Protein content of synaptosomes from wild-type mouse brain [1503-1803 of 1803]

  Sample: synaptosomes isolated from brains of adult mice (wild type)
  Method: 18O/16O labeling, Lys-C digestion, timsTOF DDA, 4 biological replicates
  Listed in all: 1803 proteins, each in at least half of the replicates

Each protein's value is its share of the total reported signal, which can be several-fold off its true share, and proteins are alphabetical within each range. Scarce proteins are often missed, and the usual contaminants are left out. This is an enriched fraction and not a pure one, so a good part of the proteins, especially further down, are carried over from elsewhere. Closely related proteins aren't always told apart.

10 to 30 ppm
gene	accession	description	known_location
Acap2	Q6ZQK5	Arf-GAP with coiled-coil, ANK repeat and PH domain-containing protein 2	endosome membrane and cell membrane
Acsf3	Q3URE1	Malonate--CoA ligase ACSF3, mitochondrial	mitochondrion
Acyp2	P56375	Acylphosphatase-2	
Adam11	Q9R1V4	Disintegrin and metalloproteinase domain-containing protein 11	presynaptic cell membrane and perikaryon
Adss2	P46664	Adenylosuccinate synthetase isozyme 2	cytoplasm and mitochondrion
Agap1	Q8BXK8	Arf-GAP with GTPase, ANK repeat and PH domain-containing protein 1	cytoplasm
Ak3	Q9WTP7	GTP:AMP phosphotransferase AK3, mitochondrial	mitochondrion
Ak5	Q920P5	Adenylate kinase isoenzyme 5	cytoplasm
Aplp2	Q06335	Amyloid beta precursor like protein 2	cell membrane and nucleus
Arap2	Q8BZ05	Arf-GAP with Rho-GAP domain, ANK repeat and PH domain-containing protein 2	cytoplasm
Arhgap35	Q91YM2	Rho GTPase-activating protein 35	cytoplasm and cytoskeleton
Asap2	Q7SIG6	Arf-GAP with SH3 domain, ANK repeat and PH domain-containing protein 2	cytoplasm and Golgi
Atp8a2	P98200	Phospholipid-transporting ATPase IB	membrane and Golgi
Cacna1b	O55017	Voltage-dependent N-type calcium channel subunit alpha-1B	membrane
Cacna1c	Q01815	Voltage-dependent L-type calcium channel subunit alpha-1C	cell membrane and sarcolemma
Cadps2	Q8BYR5	Calcium-dependent secretion activator 2	cytoplasmic vesicle membrane and synapse
Camk4	P08414	Calcium/calmodulin-dependent protein kinase type IV	cytoplasm and nucleus
Camkk2	Q8C078	Calcium/calmodulin-dependent protein kinase kinase 2	nucleus and cytoplasm
Cdk17/Cdk18	Q8K0D0	Cyclin-dependent kinase 17	
Clasp1	Q80TV8	CLIP-associating protein 1	cytoplasm and cytoskeleton
Clint1	Q99KN9	Clathrin interactor 1	cytoplasm and perinuclear region
Cmip	Q9D486	C-Maf-inducing protein	nucleus and cytoplasm
Cnnm2/Cnnm4	Q3TWN3	Metal transporter CNNM2	cell membrane
Crat	P47934	Carnitine O-acetyltransferase	endoplasmic reticulum and peroxisome
Csde1	Q91W50	Cold shock domain-containing protein E1	cytoplasm and stress granule
Cul1	Q9WTX6	Cullin-1	
Dagla	Q6WQJ1	Diacylglycerol lipase-alpha	cell membrane and cell projection
Dctn3	Q9Z0Y1	Dynactin subunit 3	cytoplasm and cytoskeleton
Dctn5	Q9QZB9	Dynactin subunit 5	cytoplasm and cytoskeleton
Dctn6	Q9WUB4	Dynactin subunit 6	cytoplasm and cytoskeleton
Dgkz	Q80UP3	Diacylglycerol kinase zeta	nucleus and cytoplasm
Elob	P62869	Elongin-B	nucleus
Evl	P70429	Ena/VASP-like protein	cytoplasm and cytoskeleton
G6pdx	Q00612	Glucose-6-phosphate 1-dehydrogenase X	cytoplasm and cytosol
Gabra2	P26048	Gamma-aminobutyric acid receptor subunit alpha-2	postsynaptic cell membrane and cell membrane
Gabrg2	P22723	Gamma-aminobutyric acid receptor subunit gamma-2	postsynaptic cell membrane and cell membrane
Gfm1	Q8K0D5	Elongation factor G, mitochondrial	mitochondrion
Gfra1	P97785	GDNF family receptor alpha-1	cell membrane and Golgi
Ghitm	Q91VC9	Growth hormone-inducible transmembrane protein	mitochondrion
Grb2	Q60631	Growth factor receptor-bound protein 2	nucleus and cytoplasm
Grhpr	Q91Z53	Glyoxylate reductase/hydroxypyruvate reductase	
Gria4	Q9Z2W8	Glutamate receptor 4	cell membrane and postsynaptic cell membrane
Gripap1	Q8VD04	GRIP1-associated protein 1	early endosome membrane and recycling endosome membrane
Hsd17b11	Q9EQ06	Estradiol 17-beta-dehydrogenase 11	endoplasmic reticulum and lipid droplet
Inpp5f	Q8CDA1	Phosphatidylinositide phosphatase SAC2	membrane and clathrin-coated pit
Kit	P05532	Mast/stem cell growth factor receptor Kit	cell membrane and cytoplasm
Lrrc4b	P0C192	Leucine-rich repeat-containing protein 4B	membrane and presynaptic cell membrane
Map7d1	A2AJI0	MAP7 domain-containing protein 1	cytoplasm and cytoskeleton
Micu3	Q9CTY5	Calcium uptake protein 3, mitochondrial	mitochondrion
Myo1d	Q5SYD0	Unconventional myosin-Id	cytoplasm and perikaryon
Nae1	Q8VBW6	NEDD8-activating enzyme E1 regulatory subunit	cell membrane
Nans	Q99J77	N-acetylneuraminate-9-phosphate synthase	cytoplasm
Nectin1	Q9JKF6	Nectin-1	cell membrane and cell junction
Ociad2	Q9D8W7	OCIA domain-containing protein 2	endosome and mitochondrion
Pa2g4	P50580	Proliferation-associated protein 2G4	cytoplasm and nucleus
Pck2	Q8BH04	Phosphoenolpyruvate carboxykinase [GTP], mitochondrial	mitochondrion
Pde4a	O89084	3',5'-cyclic-AMP phosphodiesterase 4A	cytoplasm and cytosol
Pdp1	Q3UV70	[Pyruvate dehydrogenase [acetyl-transferring]]-phosphatase 1, mitochondrial	mitochondrion
Pik3c3	Q6PF93	Phosphatidylinositol 3-kinase catalytic subunit type 3	midbody and late endosome
Pnpt1	Q8K1R3	Polyribonucleotide nucleotidyltransferase 1, mitochondrial	cytoplasm and mitochondrion
Prmt5	Q8CIG8	Protein arginine N-methyltransferase 5	cytoplasm and nucleus
Psd	Q5DTT2	PH and SEC7 domain-containing protein 1	cell membrane and cell projection
Psmc2	P46471	26S proteasome regulatory subunit 7	cytoplasm
Ptrh2	Q8R2Y8	Peptidyl-tRNA hydrolase 2, mitochondrial	mitochondrion
Rab33a	P97950	Ras-related protein Rab-33A	cell membrane
Rabgap1	A2AWA9	Rab GTPase-activating protein 1	cytoplasm and cytosol
Rars1	Q9D0I9	Arginine--tRNA ligase, cytoplasmic	cytoplasm and cytosol
Rasgrf2	P70392	Ras-specific guanine nucleotide-releasing factor 2	cytoplasm and cell membrane
Rnh1	Q91VI7	Ribonuclease inhibitor	cytoplasm and nucleus
Rpl10/Rpl10l	Q6ZWV3	Large ribosomal subunit protein uL16	cytoplasm
Rpl10a	P53026	Large ribosomal subunit protein uL1	cytoplasm
Rpl3	P27659	Large ribosomal subunit protein uL3	nucleus and nucleolus
Scai	Q8C8N2	Protein SCAI	membrane and nucleus
Slc25a18	Q9DB41	Mitochondrial glutamate carrier 2	mitochondrion
Slc25a20	Q9Z2Z6	Mitochondrial carnitine/acylcarnitine carrier protein	mitochondrion
Slc27a1	Q60714	Long-chain fatty acid transport protein 1	cell membrane and mitochondrion
Slmap	Q3URD3	Sarcolemmal membrane-associated protein	cell membrane and sarcolemma
Snx27	Q3UHD6	Sorting nexin-27	early endosome membrane and cytoplasm
Spata2	Q8K004	Spermatogenesis-associated protein 2	cytoplasm and nucleus
Stk24/Stk26/Stk25	Q99KH8	Serine/threonine-protein kinase 24	cytoplasm and nucleus
Stk32c	Q8QZV4	Serine/threonine-protein kinase 32C	
Syncrip	Q7TMK9	Heterogeneous nuclear ribonucleoprotein Q	nucleus and nucleoplasm
Synrg	Q5SV85	Synergin gamma	cytoplasm and cytosol
Tacc1	Q6Y685	Transforming acidic coiled-coil-containing protein 1	cytoplasm and nucleus
Tecpr1	Q80VP0	Tectonin beta-propeller repeat-containing protein 1	cytoplasmic vesicle and autophagosome membrane
Timm22	Q9CQ85	Mitochondrial import inner membrane translocase subunit Tim22	mitochondrion
Tln1	P26039	Talin-1	cell projection and ruffle membrane
Tmcc2/Tmcc3	Q80W04	Transmembrane and coiled-coil domains protein 2	endoplasmic reticulum
Tmem11	Q8BK08	Transmembrane protein 11, mitochondrial	mitochondrion
Tmem9b	Q9JJR8	Transmembrane protein 9B	lysosome and early endosome membrane
Trappc9	Q3U0M1	Trafficking protein particle complex subunit 9	Golgi and endoplasmic reticulum
Txn	P10639	Thioredoxin	nucleus and cytoplasm
Vars1	Q9Z1Q9	Valine--tRNA ligase	
Wipf3	P0C7L0	WAS/WASL-interacting protein family member 3	cytoplasm
Xpo1	Q6P5F9	Exportin-1	cytoplasm and nucleus

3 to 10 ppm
symbol	accession	name	known_location
Abce1	P61222	ATP-binding cassette sub-family E member 1	cytoplasm and mitochondrion
Acadm	P45952	Medium-chain specific acyl-CoA dehydrogenase, mitochondrial	mitochondrion
Acsf2	Q8VCW8	Medium-chain acyl-CoA ligase ACSF2, mitochondrial	mitochondrion
Acsl4	Q9QUJ7	Long-chain-fatty-acid--CoA ligase 4	mitochondrion and peroxisome
Agpat3	Q9D517	1-acyl-sn-glycerol-3-phosphate acyltransferase gamma	endoplasmic reticulum and nucleus
Akr1b7	P21300	Aldo-keto reductase family 1 member B7	cytoplasm
Aldh18a1	Q9Z110	Delta-1-pyrroline-5-carboxylate synthase	mitochondrion
Alms1	Q8K4E0	Centrosome-associated protein ALMS1	cytoplasm and cytoskeleton
Ap3s2	Q8BSZ2	AP-3 complex subunit sigma-2	Golgi and cytoplasmic vesicle membrane
Apbb1	Q9QXJ1	Amyloid beta precursor protein binding family B member 1	cell membrane and cytoplasm
Arcn1	Q5XJY5	Coatomer subunit delta	cytoplasm and Golgi
Arfgef3	Q3UGY8	Brefeldin A-inhibited guanine nucleotide-exchange protein 3	cytoplasmic vesicle and secretory vesicle
Arfip2	Q8K221	Arfaptin-2	Golgi
Arhgap39	P59281	Rho GTPase-activating protein 39	nucleus
Asns	Q61024	Asparagine synthetase [glutamine-hydrolyzing]	
Atg3	Q9CPX6	Ubiquitin-like-conjugating enzyme ATG3	cytoplasm
C2cd5	Q7TPS5	C2 domain-containing protein 5	cytoplasmic vesicle membrane and cytoplasm
Cacnb3	P54285	Voltage-dependent L-type calcium channel subunit beta-3	cytoplasm
Clcn6	O35454	H(+)/Cl(-) exchange transporter 6	late endosome membrane
Coa7	Q921H9	Cytochrome c oxidase assembly factor 7	mitochondrion
Comt	O88587	Catechol O-methyltransferase	cytoplasm and cell membrane
Cops6	O88545	COP9 signalosome complex subunit 6	cytoplasm and nucleus
Cryzl1	Q921W4	Quinone oxidoreductase-like protein 1	early endosome
Csnk1d/Csnk1e	Q9DC28	Casein kinase I isoform delta	cytoplasm and nucleus
Dars1	Q922B2	Aspartate--tRNA ligase, cytoplasmic	cytoplasm
Dhrs7	Q9CXR1	Dehydrogenase/reductase SDR family member 7	endoplasmic reticulum
Dipk1b	Q99ML4	Divergent protein kinase domain 1B	endoplasmic reticulum
Dock3	Q8CIQ7	Dedicator of cytokinesis protein 3	cytoplasm
Dock4	P59764	Dedicator of cytokinesis protein 4	cell membrane and cytoplasm
Dync1i2	O88487	Cytoplasmic dynein 1 intermediate chain 2	cytoplasm and cytoskeleton
Efr3a	Q8BG67	Protein EFR3 homolog A	cell membrane and cytoplasm
Eif4g1	Q6NZJ6	Eukaryotic translation initiation factor 4 gamma 1	cytoplasm and nucleus
Eif5	P59325	Eukaryotic translation initiation factor 5	cytoplasm
Elmo1	Q8BPU7	Engulfment and cell motility protein 1	cytoplasm and cell membrane
Emc1	Q8C7X2	ER membrane protein complex subunit 1	endoplasmic reticulum
Ephx1	Q9D379	Epoxide hydrolase 1	microsome membrane and endoplasmic reticulum
Exoc3	Q6KAR6	Exocyst complex component 3	cytoplasm and perinuclear region
Exoc5	Q3TPX4	Exocyst complex component 5	cytoplasm and midbody
Exoc6b	A6H5Z3	Exocyst complex component 6B	
Fam131b	Q3TY60	Protein FAM131B	
Fam171a2	A2A699	Protein FAM171A2	membrane
Fibp	Q9JI19	Acidic fibroblast growth factor intracellular-binding protein	nucleus and endomembrane system
Fkbp3	Q62446	Peptidyl-prolyl cis-trans isomerase FKBP3	nucleus
Fmnl1	Q9JL26	Formin-like protein 1	cytoplasm and cell membrane
Fsd1	Q7TPM6	Fibronectin type III and SPRY domain-containing protein 1	cytoplasm and cytoskeleton
Gclc	P97494	Glutamate--cysteine ligase catalytic subunit	
Gga2	Q6P5E6	ADP-ribosylation factor-binding protein GGA2	Golgi and endosome membrane
Golga5	Q9QYE6	Golgin subfamily A member 5	Golgi
Gpc4	P51655	Glypican-4	cell membrane and secreted
Grid1	Q61627	Glutamate receptor ionotropic, delta-1	postsynaptic cell membrane
Grm4	Q68EF4	Metabotropic glutamate receptor 4	cell membrane
Guk1	Q64520	Guanylate kinase	photoreceptor inner segment and cytoplasm
Hebp1	Q9R257	Heme-binding protein 1	cytoplasm
Ide	Q9JHR7	Insulin-degrading enzyme	cytoplasm and cytosol
Ipo9	Q91YE6	Importin-9	cytoplasm and nucleus
Iqsec3	Q3TES0	IQ motif and SEC7 domain-containing protein 3	cytoplasm and postsynaptic density
Itfg1	Q99KW9	T-cell immunomodulatory protein	secreted and membrane
Itgav	P43406	Integrin alpha-V	cell membrane and cell junction
Itgb1	P09055	Integrin beta-1	cell membrane and cell projection
Itgb8	Q0VBD0	Integrin beta-8	cell membrane
Jup	Q02257	Junction plakoglobin	cell junction and adherens junction
Kcna3	P16390	Potassium voltage-gated channel subfamily A member 3	cell membrane
Kcnd3	Q9Z0V1	A-type voltage-gated potassium channel KCND3	cell membrane and sarcolemma
Lap3	Q9CPY7	Cytosol aminopeptidase	cytoplasm
Lars2	Q8VDC0	Probable leucine--tRNA ligase, mitochondrial	mitochondrion
Lrrc47	Q505F5	Leucine-rich repeat-containing protein 47	
Lrrfip2	Q91WK0	Leucine-rich repeat flightless-interacting protein 2	
Lynx1	P0DP60	Ly-6/neurotoxin-like protein 1	cell membrane and cell projection
Magi1	Q6RHR9	Membrane-associated guanylate kinase, WW and PDZ domain-containing protein 1	cytoplasm and cell membrane
Mat2b	Q99LB6	Methionine adenosyltransferase 2 subunit beta	
Mpp1	P70290	55 kDa erythrocyte membrane protein	cell membrane and cell projection
Mprip	P97434	Myosin phosphatase Rho-interacting protein	cytoplasm and cytoskeleton
Mrps27	Q8BK72	Small ribosomal subunit protein mS27	cytoplasm and mitochondrion
Mtch1	Q791T5	Mitochondrial carrier homolog 1	mitochondrion
Myh14	Q6URW6	Myosin-14	
Ndufaf4	Q9D1H6	NADH dehydrogenase [ubiquinone] 1 alpha subcomplex assembly factor 4	mitochondrion and membrane
Nif3l1	Q9EQ80	NIF3-like protein 1	cytoplasm and nucleus
Nmt1	O70310	Glycylpeptide N-tetradecanoyltransferase 1	cytoplasm and cytosol
Nrp1	P97333	Neuropilin-1	mitochondrion and cell membrane
Pafah1b2	Q61206	Platelet-activating factor acetylhydrolase IB subunit alpha2	cytoplasm
Paics	Q9DCL9	Bifunctional phosphoribosylaminoimidazole carboxylase/phosphoribosylaminoimidazole succinocarboxamide synthetase	
Pam	P97467	Peptidyl-glycine alpha-amidating monooxygenase	cytoplasmic vesicle and secretory vesicle membrane
Pde4d	Q01063	3',5'-cyclic-AMP phosphodiesterase 4D	cytoplasm and membrane
Pdk1	Q8BFP9	[Pyruvate dehydrogenase (acetyl-transferring)] kinase isozyme 1, mitochondrial	mitochondrion
Pdpr	Q7TSQ8	Pyruvate dehydrogenase phosphatase regulatory subunit, mitochondrial	mitochondrion
Phpt1	Q9DAK9	14 kDa phosphohistidine phosphatase	cytoplasm
Pi4k2a	Q2TBE6	Phosphatidylinositol 4-kinase type 2-alpha	Golgi and membrane raft
Plaa	P27612	Phospholipase A-2-activating protein	nucleus and cytoplasm
Plch2	A2AP18	1-phosphatidylinositol 4,5-bisphosphate phosphodiesterase eta-2	cytoplasm and cell membrane
Plxnb2	B2RXS4	Plexin-B2	cell membrane
Plxnc1	Q9QZC2	Plexin-C1	membrane
Ppp1r21	Q3TDD9	Protein phosphatase 1 regulatory subunit 21	early endosome
Ppp6r3	Q922D4	Serine/threonine-protein phosphatase 6 regulatory subunit 3	cytoplasm and nucleus
Prkar1b	P12849	cAMP-dependent protein kinase type I-beta regulatory subunit	cell membrane
Prpsap2	Q8R574	Phosphoribosyl pyrophosphate synthase-associated protein 2	
Psma1	Q9R1P4	Proteasome subunit alpha type-1	cytoplasm and nucleus
Psmc6	P62334	26S proteasome regulatory subunit 10B	cytoplasm and nucleus
Psmd13	Q9WVJ2	26S proteasome non-ATPase regulatory subunit 13	
Psme1	P97371	Proteasome activator complex subunit 1	
Ptges2	Q8BWM0	Prostaglandin E synthase 2	Golgi and nucleus
Rab23	P35288	Ras-related protein Rab-23	cell membrane and cytoplasm
Rab31	Q921E2	Ras-related protein Rab-31	early endosome and Golgi
Rabep1	O35551	Rab GTPase-binding effector protein 1	cytoplasm and early endosome
Rabggta	Q9JHK4	Geranylgeranyl transferase type-2 subunit alpha	
Romo1	P60603	Reactive oxygen species modulator 1	mitochondrion
Rpl28	P41105	Large ribosomal subunit protein eL28	cytoplasm
Rps24	P62849	Small ribosomal subunit protein eS24	cytoplasm and nucleus
Rps3	P62908	Small ribosomal subunit protein uS3	cytoplasm and nucleus
Rpsa	P14206	Small ribosomal subunit protein uS2	cell membrane and cytoplasm
Rptor	Q8K4Q0	Regulatory-associated protein of mTOR	cytoplasm and lysosome
Sacs	Q9JLC8	Sacsin	cytoplasm
Sae1	Q9R1T2	SUMO-activating enzyme subunit 1	nucleus
Sar1b	Q9CQC9	Small COPII coat GTPase SAR1B	endoplasmic reticulum and Golgi
Scfd1	Q8BRF7	Sec1 family domain-containing protein 1	cytoplasm and endoplasmic reticulum
Scrn3	Q3TMH2	Secernin-3	
Serbp1	Q9CY58	SERPINE1 mRNA-binding protein 1	cytoplasm and nucleus
Sestd1	Q80UK0	SEC14 domain and spectrin repeat-containing protein 1	
Setd7	Q8VHL1	Histone-lysine N-methyltransferase SETD7	nucleus and chromosome
Skint5	A7XUY5	Selection and upkeep of intraepithelial T-cells protein 5	membrane
Slc25a10	Q9QZD8	Mitochondrial dicarboxylate carrier	mitochondrion
Slc27a4	Q91VE0	Long-chain fatty acid transport protein 4	endoplasmic reticulum
Spg7	Q3ULF4	Mitochondrial inner membrane m-AAA protease component paraplegin	mitochondrion
Sri	Q6P069	Sorcin	cytoplasm and sarcoplasmic reticulum membrane
Srpk2	O54781	SRSF protein kinase 2	cytoplasm and nucleus
Sugt1	Q9CX34	Protein SGT1 homolog	cytoplasm and nucleus
Syt13	Q9EQT6	Synaptotagmin-13	cytoplasmic vesicle membrane
Taok2	Q6ZQ29	Serine/threonine-protein kinase TAO2	cytoplasmic vesicle membrane and cytoplasm
Tbcb	Q9D1E6	Tubulin-folding cofactor B	cytoplasm and cytoskeleton
Tenm4	Q3UHK6	Teneurin-4	cell membrane and cell projection
Tfrc	Q62351	Transferrin receptor protein 1	cell membrane and melanosome
Tgoln1/Tgoln2	Q62313	Trans-Golgi network integral membrane protein 1	cell membrane and Golgi
Timm50	Q9D880	Mitochondrial import inner membrane translocase subunit TIM50	mitochondrion
Trappc10	Q3TLI0	Trafficking protein particle complex subunit 10	Golgi
Trappc12	Q8K2L8	Trafficking protein particle complex subunit 12	endoplasmic reticulum and nucleus
Trim3	Q9R1R2	Tripartite motif-containing protein 3	cytoplasm and early endosome
Txnrd2	Q9JLT4	Thioredoxin reductase 2, mitochondrial	mitochondrion
Uba3	Q8C878	NEDD8-activating enzyme E1 catalytic subunit	
Uggt1	Q6P5E4	UDP-glucose:glycoprotein glucosyltransferase 1	endoplasmic reticulum
Usp7	Q6A4J8	Ubiquitin carboxyl-terminal hydrolase 7	nucleus and cytoplasm
Vcam1	P29533	Vascular cell adhesion protein 1	cell membrane and secreted
Vwa5a	Q99KC8	von Willebrand factor A domain-containing protein 5A	
Wdr44	Q6NVE8	WD repeat-containing protein 44	cytoplasm and cytosol
Xpnpep1	Q6P1B1	Xaa-Pro aminopeptidase 1	cytoplasm and cytosol
Xpo7	Q9EPK7	Exportin-7	cytoplasm and nucleus
Yars2	Q8BYL4	Tyrosine--tRNA ligase, mitochondrial	mitochondrion
Zc2hc1a	Q8BJH1	Zinc finger C2HC domain-containing protein 1A	
Zmpste24	Q80W54	CAAX prenyl protease 1 homolog	endoplasmic reticulum and nucleus

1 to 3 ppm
gene	protein_id	name	known_location
Abraxas2	Q3TCJ1	BRISC complex subunit Abraxas 2	cytoplasm and nucleus
Acot2/Acot1	Q9QYR9	Acyl-coenzyme A thioesterase 2, mitochondrial	mitochondrion
Adcy1	O88444	Adenylate cyclase type 1	membrane and cell membrane
Amigo1	Q80ZD8	Amphoterin-induced protein 1	cell membrane and perikaryon
Ampd3/Ampd1	O08739	AMP deaminase 3	
Arhgef12	Q8R4H2	Rho guanine nucleotide exchange factor 12	cytoplasm and membrane
Atp13a1	Q9EPE9	Endoplasmic reticulum transmembrane helix translocase	endoplasmic reticulum
Ccdc47	Q9D024	PAT complex subunit CCDC47	endoplasmic reticulum and rough endoplasmic reticulum membrane
Enpp6	Q8BGN3	Glycerophosphocholine cholinephosphodiesterase ENPP6	cell membrane
Gucy1a1	Q9ERL9	Guanylate cyclase soluble subunit alpha-1	cytoplasm
Hnrnpm	Q9D0E1	Heterogeneous nuclear ribonucleoprotein M	nucleus
Htt	P42859	Huntingtin	cytoplasm and nucleus
Kcnb1	Q03717	Potassium voltage-gated channel subfamily B member 1	cell membrane and perikaryon
Kif3b	Q61771	Kinesin-like protein KIF3B	cytoplasm and cytoskeleton
Maip1	Q8BHE8	m-AAA protease-interacting protein 1, mitochondrial	mitochondrion
Map7d2	A2AG50	MAP7 domain-containing protein 2	cytoplasm and cytoskeleton
Mdga2	P60755	MAM domain-containing glycosylphosphatidylinositol anchor protein 2	cell membrane
Ncl	P09405	Nucleolin	nucleus and nucleolus
Nedd4	P46935	E3 ubiquitin-protein ligase NEDD4	cytoplasm and nucleus
Nt5m	Q8VCE6	5'(3')-deoxyribonucleotidase, mitochondrial	mitochondrion
Osbpl8	B9EJ86	Oxysterol-binding protein-related protein 8	endoplasmic reticulum and nucleus
Pitpnc1	Q8K4R4	Cytoplasmic phosphatidylinositol transfer protein 1	cytoplasm and nucleus
Plcg1	Q62077	1-phosphatidylinositol 4,5-bisphosphate phosphodiesterase gamma-1	cell projection and lamellipodium
Plcl1	Q3USB7	Inactive phospholipase C-like protein 1	cytoplasm
Pnp	P23492	Purine nucleoside phosphorylase	cytoplasm
Ppm1f	Q8CGA0	Protein phosphatase 1F	
Ptk2	P34152	Focal adhesion kinase 1	cell junction and focal adhesion
Ptpn23	Q6PB44	Tyrosine-protein phosphatase non-receptor type 23	nucleus and cytoplasm
Rasgrf1	P27671	Ras-specific guanine nucleotide-releasing factor 1	
Rasgrp1	Q9Z1S3	RAS guanyl-releasing protein 1	cytoplasm and cytosol
Rpl18	P35980	Large ribosomal subunit protein eL18	cytoplasm and cytosol
Tapt1	Q4VBD2	Transmembrane anterior posterior transformation protein 1	cytoplasm and cytoskeleton
Tmx1	Q8VBT0	Thioredoxin-related transmembrane protein 1	endoplasmic reticulum and mitochondrion
Tomm34	Q9CYG7	Mitochondrial import receptor subunit TOM34	cytoplasm and mitochondrion
Tubg1/Tubg2	P83887	Tubulin gamma-1 chain	cytoplasm and cytoskeleton
Txndc17	Q9CQM5	Thioredoxin domain-containing protein 17	cytoplasm
Ube2m	P61082	NEDD8-conjugating enzyme Ubc12	
Vim	P20152	Vimentin	cytoplasm and cytoskeleton
Vwa8	Q8CC88	von Willebrand factor A domain-containing protein 8	mitochondrion
Washc2	Q6PGL7	WASH complex subunit 2	early endosome membrane and cell membrane

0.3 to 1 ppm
gene	accession	protein	known_location
Angel2	Q8K1C0	Protein angel homolog 2	
Arhgef33	Q8BW86	Rho guanine nucleotide exchange factor 33	
Arpc5l	Q9D898	Actin-related protein 2/3 complex subunit 5-like protein	cytoplasm and cytoskeleton
Bcs1l	Q9CZP5	Mitochondrial chaperone BCS1	mitochondrion
Camsap1	A2AHC3	Calmodulin-regulated spectrin-associated protein 1	cytoplasm and cytoskeleton
Copa	Q8CIE6	Coatomer subunit alpha	cytoplasm and Golgi
Dgkg	Q91WG7	Diacylglycerol kinase gamma	membrane and cytoplasm
Dock10	Q8BZN6	Dedicator of cytokinesis protein 10	nucleus and cytoplasm
Mrps22	Q9CXW2	Small ribosomal subunit protein mS22	mitochondrion
Nisch	Q80TM9	Nischarin	cell membrane and cytoplasm
Pcsk1	P63239	Neuroendocrine convertase 1	cytoplasmic vesicle and secretory vesicle
Ppm1b	P36993	Protein phosphatase 1B	cytoplasm and cytosol
Trappc6b	Q9D289	Trafficking protein particle complex subunit 6B	Golgi and endoplasmic reticulum
Uba6	Q8C7R4	Ubiquitin-like modifier-activating enzyme 6	
Ube3a	O08759	Ubiquitin-protein ligase E3A	cytoplasm and nucleus
Ubr4	A2AN08	E3 ubiquitin-protein ligase UBR4	cytoplasm and cytoskeleton
Unc13c	Q8K0T7	Protein unc-13 homolog C	cytoplasm and membrane

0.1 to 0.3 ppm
gene	accession	protein_name	known_location
Grik3	B1AS29	Glutamate receptor ionotropic, kainate 3	cell membrane and postsynaptic cell membrane
Setd2	E9Q5F9	Histone-lysine N-methyltransferase SETD2	nucleus and chromosome